Thromboxane-A synthase (tbxas1) in Danio rerio [ENSDARP00000121308]

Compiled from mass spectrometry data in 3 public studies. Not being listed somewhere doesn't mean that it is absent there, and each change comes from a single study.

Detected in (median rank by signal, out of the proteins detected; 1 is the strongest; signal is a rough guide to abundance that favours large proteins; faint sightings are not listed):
- liver; #1800 of 5200 (1 study)
- ventricle; #3200 of 5000 (1 study)
- atrium; #3700 of 5300 (1 study)

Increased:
- zebrafish PAC2 embryonic cell line cultured cells; day 28 (late stationary phase) vs day 4 (early exponential phase): 2.7-fold (n=3)
- zebrafish PAC2 embryonic cell line cultured cells; day 18 (early stationary phase) vs day 7 (mid-exponential phase): 2.8-fold (n=3)